Trastuzumab-resistant versus parental human BT-474 breast cancer cells: whole-cell proteome

BT-474 is a human breast cancer cell line that carries an amplified ERBB2 (HER2) gene and also expresses estrogen receptor. Trastuzumab is a humanized monoclonal antibody that binds the extracellular domain IV of ERBB2 and slows growth signalling through it. The resistant cells were made by culturing BT-474 in trastuzumab, raising the dose over about six months to 160 µg/mL and then keeping them in it for more than a year. Parental cells were grown in parallel without the antibody, and whole-cell lysates of both were compared by label-free mass spectrometry.

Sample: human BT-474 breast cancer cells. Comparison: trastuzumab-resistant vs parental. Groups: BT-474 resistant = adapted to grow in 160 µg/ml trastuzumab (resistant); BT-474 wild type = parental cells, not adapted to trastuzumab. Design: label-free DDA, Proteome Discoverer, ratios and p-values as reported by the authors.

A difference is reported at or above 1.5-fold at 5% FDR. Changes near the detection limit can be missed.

Of 4125 proteins compared, 21 were higher and 13 lower in “BT-474 resistant” than in “BT-474 wild type”.

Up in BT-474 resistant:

| Symbol | Description | Fold | q |
| --- | --- | --- | --- |
| S100P | Protein S100-P | 5.3x | 5e-12 |
| STK4 | Serine/threonine-protein kinase 4 | 5.1x | 1e-08 |
| NCAM2 | Neural cell adhesion molecule 2 | 4.1x | 1e-05 |
| PARP4 | Protein mono-ADP-ribosyltransferase PARP4 | 3.2x | 0.001 |
| CST4 | Cystatin-S | 3.1x | 8e-07 |
| AGR3 | Anterior gradient protein 3 | 3x | 0.03 |
| CEACAM6 | Cell adhesion molecule CEACAM6 | 2.9x | 2e-06 |
| PEG10 | Retrotransposon-derived protein PEG10 | 2.8x | 3e-05 |
| LGALS1 | Galectin-1 | 2.6x | 0.0001 |
| LXN | Latexin | 2.5x | 0.0005 |
| GSTM3 | Glutathione S-transferase Mu 3 | 2.4x | 0.0009 |
| ALOX15B | Polyunsaturated fatty acid lipoxygenase ALOX15B | 2.3x | 0.004 |
| PCTP | Phosphatidylcholine transfer protein | 2.2x | 0.0008 |
| MGP | Matrix Gla protein | 2.2x | 0.04 |
| MVP | Major vault protein | 2.2x | 0.001 |
| FBP2 | Fructose-1,6-bisphosphatase isozyme 2 | 2.1x | 0.005 |
| RPS27L | Ribosomal protein eS27-like | 2.1x | 0.02 |
| SHPK | Sedoheptulokinase | 2x | 0.01 |
| GCLM | Glutamate--cysteine ligase regulatory subunit | 2x | 0.03 |
| TOM1L1 | TOM1-like protein 1 | 2x | 0.03 |
| ADI1 | Acireductone dioxygenase | 1.9x | 0.04 |

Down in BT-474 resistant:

| Gene name | Description | Fold | q |
| --- | --- | --- | --- |
| UBE4A | Ubiquitin conjugation factor E4 A | 5.8x | 3e-11 |
| VPS13D | Intermembrane lipid transfer protein VPS13D | 4.3x | 4e-10 |
| H2BC20P | Putative histone H2B type 2-C | 3.8x | 0.0007 |
| RAP1A | Ras-related protein Rap-1A | 3.4x | 0.002 |
| SYT7 | Synaptotagmin-7 | 3.4x | 0.004 |
| AADAT | Kynurenine/alpha-aminoadipate aminotransferase, mitochondrial | 3.3x | 0.01 |
| FSCN1 | Fascin | 3.1x | 0.0003 |
| CPVL | Probable serine carboxypeptidase CPVL | 2.8x | 0.03 |
| MTA1 | Metastasis-associated protein MTA1 | 2.7x | 0.007 |
| DGLUCY | D-glutamate cyclase, mitochondrial | 2.5x | 0.003 |
| ERAP1 | Endoplasmic reticulum aminopeptidase 1 | 2.4x | 0.01 |
| TUBB3 | Tubulin beta-3 chain | 2.3x | 0.005 |
| MGST3 | Glutathione S-transferase 3, mitochondrial | 2x | 0.04 |

Several proteins typical of secretory and luminal breast epithelium rise in the resistant cells, including S100P, AGR3 and CEACAM6. Two glutathione-related proteins, the glutamate-cysteine ligase modifier subunit GCLM and GSTM3, also rise. The resistant cells were still growing in the antibody when harvested, so these differences combine long-term adaptation with ongoing exposure to the drug, and they come from a single derived resistant population.